**vps13a – Vacuolar protein sorting 13 homolog A in Danio rerio**

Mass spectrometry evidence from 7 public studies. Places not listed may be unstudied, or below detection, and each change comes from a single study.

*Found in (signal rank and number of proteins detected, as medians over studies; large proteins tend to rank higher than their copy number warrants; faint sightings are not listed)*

ventricle | rank 1300 of 5000 (1 study)
sperm | rank 1500 of 4700 (1 study)
atrium | rank 1600 of 5300 (1 study)
embryo | rank 2300 of 7700 (1 study)
larval trunk | rank 2900 of 5700 (1 study)
larva | rank 3200 of 6000 (1 study)
liver | rank 3200 of 5200 (1 study)
PAC2 cells | rank 4000 of 6400 (1 study)